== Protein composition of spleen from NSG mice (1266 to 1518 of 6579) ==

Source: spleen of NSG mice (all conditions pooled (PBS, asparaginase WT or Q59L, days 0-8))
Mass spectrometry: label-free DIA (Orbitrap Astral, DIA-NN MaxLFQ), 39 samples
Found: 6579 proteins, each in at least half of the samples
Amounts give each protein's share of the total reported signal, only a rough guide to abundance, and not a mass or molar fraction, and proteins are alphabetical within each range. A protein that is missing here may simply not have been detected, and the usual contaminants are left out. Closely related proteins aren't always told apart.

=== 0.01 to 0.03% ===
gene name	name
Abcf2	ATP-binding cassette sub-family F member 2
Abhd12	Lysophosphatidylserine lipase ABHD12
Acp2	Lysosomal acid phosphatase
Acp6	Lysophosphatidic acid phosphatase type 6
Acyp1	Acylphosphatase-1
Adam10	Disintegrin and metalloproteinase domain-containing protein 10
Adprh	ADP-ribosylhydrolase ARH1
Afg3l2	Mitochondrial inner membrane m-AAA protease component AFG3L2
Aip	AH receptor-interacting protein
Akr1c13	Aldo-keto reductase family 1 member C13
Aoc1	Diamine oxidase [copper-containing]
Ap3b1	AP-3 complex subunit beta-1
Arhgef2	Rho guanine nucleotide exchange factor 2
Arl8a	ADP-ribosylation factor-like protein 8A
Arpc1a	Actin-related protein 2/3 complex subunit 1A
Asap1	Arf-GAP with SH3 domain, ANK repeat and PH domain-containing protein 1
Atp1b3	Sodium/potassium-transporting ATPase subunit beta-3
Atp2b1	Plasma membrane calcium-transporting ATPase 1
Atp5if1	ATPase inhibitor, mitochondrial
Atp5mk	ATP synthase F(0) complex subunit k, mitochondrial
Bax	Apoptosis regulator BAX
Bccip	BRCA2 and CDKN1A-interacting protein
Bclaf1	Bcl-2-associated transcription factor 1
Bzw2	eIF5-mimic protein 1
C2cd5	C2 domain-containing protein 5
Calu	Calumenin
Capns1	Calpain small subunit 1
Cars1	Cysteine--tRNA ligase, cytoplasmic
Cast	Calpastatin
Ccar1	Cell division cycle and apoptosis regulator protein 1
Cd48	CD48 antigen
Cers2	Ceramide synthase 2
Ces1d	Carboxylesterase 1D
Cfh	Complement factor H
Chmp3	Charged multivesicular body protein 3
Chmp4b	Charged multivesicular body protein 4b
Cit	Citron Rho-interacting kinase
Clu	Clusterin
Cope	Coatomer subunit epsilon
Copg2	Coatomer subunit gamma-2
Cops2	COP9 signalosome complex subunit 2
Cryz	Quinone oxidoreductase
Csrp2	Cysteine and glycine-rich protein 2
Cst3	Cystatin-C
Ctbp1	C-terminal-binding protein 1
Ctnna1	Catenin alpha-1
Ctnnd1	Catenin delta-1
Cyc1	Cytochrome c1, heme protein, mitochondrial
Cyth1	Cytohesin-1
Ddah2	Putative hydrolase DDAH2
Ddx46	Probable ATP-dependent RNA helicase DDX46
Diaph1	Protein diaphanous homolog 1
Dmtn	Dematin
Dnajb11	DnaJ homolog subfamily B member 11
Dnajc25	DnaJ homolog subfamily C member 25
Dnm1l	Dynamin-1-like protein
Dnpep	Aspartyl aminopeptidase
Drg1	Developmentally-regulated GTP-binding protein 1
Edf1	Endothelial differentiation-related factor 1
Eif3h	Eukaryotic translation initiation factor 3 subunit H
Eif4g2	Eukaryotic translation initiation factor 4 gamma 2
Eif4h	Eukaryotic translation initiation factor 4H
Eloc	Elongin-C
Ephx1	Epoxide hydrolase 1
Erp44	Endoplasmic reticulum resident protein 44
Esyt2	Extended synaptotagmin-2
Evl	Ena/VASP-like protein
F2	Prothrombin
FAM120A	Constitutive coactivator of PPAR-gamma-like protein 1
Fam151a	Protein FAM151A
Fam98b	Protein FAM98B
Fkbp5	Peptidyl-prolyl cis-trans isomerase FKBP5
Flii	Protein flightless-1 homolog
Fmnl1	Formin-like protein 1
Fubp1	Far upstream element-binding protein 1
Fubp3	Far upstream element (FUSE) binding protein 3
Fyb1	FYN-binding protein 1
Gak	Cyclin-G-associated kinase
Gapvd1	GTPase-activating protein and VPS9 domain-containing protein 1
Gbp7	Guanylate-binding protein 7
Gbp9	Guanylate-binding protein 9
Gc	Vitamin D-binding protein
Gcn1	Stalled ribosome sensor GCN1
Gfus	GDP-L-fucose synthase
Gga1	ADP-ribosylation factor-binding protein GGA1
Glul	Glutamine synthetase
Gnl1	Guanine nucleotide-binding protein-like 1
Gpd2	Glycerol-3-phosphate dehydrogenase, mitochondrial
Gsr	Glutathione reductase, mitochondrial
Gstt3	Glutathione S-transferase theta-3
Gstz1	Maleylacetoacetate isomerase
Gucy1b1	Guanylate cyclase soluble subunit beta-1
H2-Ab1	H-2 class II histocompatibility antigen, A-D beta chain
H2-Q10	H-2 class I histocompatibility antigen, Q10 alpha chain
H2-Q4	Histocompatibility 2, Q region locus 4
H6pd	GDH/6PGL endoplasmic bifunctional protein
Hbb-bh1	Hemoglobin subunit beta-H1
Hdhd2	Haloacid dehalogenase-like hydrolase domain-containing protein 2
Hip1	Huntingtin-interacting protein 1
Hmgcl	Hydroxymethylglutaryl-CoA lyase, mitochondrial
Htra2	Serine protease HTRA2, mitochondrial
Htt	Huntingtin
Huwe1	E3 ubiquitin-protein ligase HUWE1
Iah1	Isoamyl acetate-hydrolyzing esterase 1 homolog
Iars2	Isoleucine--tRNA ligase, mitochondrial
Ide	Insulin-degrading enzyme
Idh3g	Isocitrate dehydrogenase [NAD] subunit gamma 1, mitochondrial
Ifi204	Interferon-activable protein 204
Igfbp7	Insulin-like growth factor-binding protein 7
Il16	Pro-interleukin-16
Ipo7	Importin-7
Isg20	Interferon-stimulated gene 20 kDa protein
Itgam	Integrin alpha-M
Itgb3	Integrin beta-3
Itih1	Inter-alpha-trypsin inhibitor heavy chain H1
Itpr1	Inositol 1,4,5-trisphosphate-gated calcium channel ITPR1
Kif4	Chromosome-associated kinesin KIF4
Kras	GTPase KRas
Krit1	Krev interaction trapped protein 1
Lcp2	Lymphocyte cytosolic protein 2
Ldah	Lipid droplet-associated hydrolase
Lgmn	Legumain
Lig1	DNA ligase 1
Lmcd1	LIM and cysteine-rich domains protein 1
Lpcat3	Lysophospholipid acyltransferase 5
Lrpprc	Leucine-rich PPR motif-containing protein, mitochondrial
Lrrc40	Leucine-rich repeat-containing protein 40
Lsm4	U6 snRNA-associated Sm-like protein LSm4
M6pr	Cation-dependent mannose-6-phosphate receptor
Man2a1	Alpha-mannosidase 2
Maoa	Amine oxidase [flavin-containing] A
Mapk3	Mitogen-activated protein kinase 3
Mesd	LRP chaperone MESD
Metap2	Methionine aminopeptidase 2
Mgll	Monoglyceride lipase
Mgst1	Microsomal glutathione S-transferase 1
Mki67	Proliferation marker protein Ki-67
Mms19	MMS19 nucleotide excision repair protein homolog
Mrc1	Macrophage mannose receptor 1
Mri1	Methylthioribose-1-phosphate isomerase
Mtarc2	Mitochondrial amidoxime reducing component 2
Myadm	Myeloid-associated differentiation marker
Myo18a	Unconventional myosin-XVIIIa
Myo1f	Unconventional myosin-If
Naaa	N-acylethanolamine-hydrolyzing acid amidase
Naglu	Alpha-N-acetylglucosaminidase
Ncbp1	Nuclear cap-binding protein subunit 1
Nckap1l	Nck-associated protein 1-like
Ndufa11	NADH dehydrogenase [ubiquinone] 1 alpha subcomplex subunit 11
Ndufa8	NADH dehydrogenase [ubiquinone] 1 alpha subcomplex subunit 8
Ndufb10	NADH dehydrogenase [ubiquinone] 1 beta subcomplex subunit 10
Ndufb3	NADH dehydrogenase [ubiquinone] 1 beta subcomplex subunit 3
Ndufb6	NADH dehydrogenase [ubiquinone] 1 beta subcomplex subunit 6
Ndufs7	NADH dehydrogenase [ubiquinone] iron-sulfur protein 7, mitochondrial
Nedd8	Ubiquitin-like protein NEDD8
Nfib	Nuclear factor 1 B-type
Nsdhl	Sterol-4-alpha-carboxylate 3-dehydrogenase, decarboxylating
Nucb1	Nucleobindin-1
Nudt21	Cleavage and polyadenylation specificity factor subunit 5
Nudt5	ADP-sugar pyrophosphatase
Nup155	Nuclear pore complex protein Nup155
Nup98	Nuclear pore complex protein Nup98-Nup96
Pak3	Serine/threonine-protein kinase PAK 3
Papss1	Bifunctional 3'-phosphoadenosine 5'-phosphosulfate synthase 1
Park7	Parkinson disease protein 7 homolog
Parva	Alpha-parvin
Pbdc1	Protein PBDC1
Pcmt1	Protein-L-isoaspartate(D-aspartate) O-methyltransferase
Pdlim3	PDZ and LIM domain protein 3
Pecam1	Platelet endothelial cell adhesion molecule
Pgm5	Phosphoglucomutase-like protein 5
Pigt	GPI-anchor transamidase component PIGT
Pik3c3	Phosphatidylinositol 3-kinase catalytic subunit type 3
Pitrm1	Presequence protease, mitochondrial
Plgrkt	Plasminogen receptor (KT)
Pmpcb	Mitochondrial-processing peptidase subunit beta
Pofut1	GDP-fucose protein O-fucosyltransferase 1
Prim1	DNA primase small subunit
Prkaa1	5'-AMP-activated protein kinase catalytic subunit alpha-1
Prkar1a	cAMP-dependent protein kinase type I-alpha regulatory subunit
Prxl2b	Prostamide/prostaglandin F synthase
Psmd8	26S proteasome non-ATPase regulatory subunit 8
Psme2	Proteasome activator complex subunit 2
Psme3	Proteasome activator complex subunit 3
Pycr2	Pyrroline-5-carboxylate reductase 2
Pygl	Glycogen phosphorylase, liver form
Qki	KH domain-containing RNA-binding protein QKI
Rab27b	Ras-related protein Rab-27B
Rala	Ras-related protein Ral-A
Rap1a	Ras-related protein Rap-1A
Rbm14	RNA-binding protein 14
Rbm39	RNA-binding protein 39
Rbm8a	RNA-binding protein 8A
Rfc5	Replication factor C subunit 5
Rigi	Antiviral innate immune response receptor RIG-I
Rock1	Rho-associated protein kinase 1
Rock2	Rho-associated protein kinase 2
Rpia	Ribose-5-phosphate isomerase
Rpl19	Large ribosomal subunit protein eL19
Rps27l	Small ribosomal subunit protein eS27-like
Rras	Ras-related protein R-Ras
Rufy1	RUN and FYVE domain-containing protein 1
Sap30bp	SAP30-binding protein
Sec24c	SEC24 homolog C, COPII coat complex component
Sec61g	Protein transport protein Sec61 subunit gamma
Septin4	Septin-4
Serpina3g	Serine protease inhibitor A3G
Sf3b2	Splicing factor 3B subunit 2
Sf3b6	Splicing factor 3B subunit 6
Sfxn3	Sideroflexin-3
Siglec1	Sialoadhesin
Sin3a	Paired amphipathic helix protein Sin3a
Slc25a24	Mitochondrial adenyl nucleotide antiporter SLC25A24
Slc43a1	Large neutral amino acids transporter small subunit 3
Smarca4	SWI/SNF-related matrix-associated actin-dependent regulator of chromatin subfamily A member 4
Smarcd2	SWI/SNF-related matrix-associated actin-dependent regulator of chromatin subfamily D member 2
Snrpa	U1 small nuclear ribonucleoprotein A
Snu13	NHP2-like protein 1
Snx9	Sorting nexin-9
Sp100	Nuclear autoantigen Sp-100
Srp68	Signal recognition particle subunit SRP68
Srrt	Serrate RNA effector molecule homolog
Stab2	Stabilin-2
Stx11	Syntaxin-11
Stxbp2	Syntaxin-binding protein 2
Supt16h	FACT complex subunit SPT16
Swap70	Switch-associated protein 70
Tecr	Very-long-chain enoyl-CoA reductase
Tfg	TFG protein
Thrap3	Thyroid hormone receptor-associated protein 3
Tial1	Nucleolysin TIAR
Timm50	Mitochondrial import inner membrane translocase subunit TIM50
Tmx2	Thioredoxin-related transmembrane protein 2
Tns2	Tensin-2
Tomm22	Mitochondrial import receptor subunit TOM22 homolog
Tomm40	Mitochondrial import receptor subunit TOM40 homolog
Tomm70	Mitochondrial import receptor subunit TOM70
Tpr	Nucleoprotein TPR
Txndc5	Thioredoxin domain-containing protein 5
Ube2c	Ubiquitin-conjugating enzyme E2 C
Ube3a	Ubiquitin-protein ligase E3A
Ugt1a6	UDP-glucuronosyltransferase 1A6
Ugt1a7	UDP-glucuronosyltransferase 1A7
Uqcrq	Cytochrome b-c1 complex subunit 8
Ush1c	Harmonin
Usp15	Ubiquitin carboxyl-terminal hydrolase 15
Usp7	Ubiquitin carboxyl-terminal hydrolase 7
Vapb	Vesicle-associated membrane protein-associated protein B
Vav1	Proto-oncogene vav
Vma21	Vacuolar ATPase assembly integral membrane protein Vma21
Vps26b	Vacuolar protein sorting-associated protein 26B
Wasf2	Actin-binding protein WASF2
Wdfy4	WD repeat- and FYVE domain-containing protein 4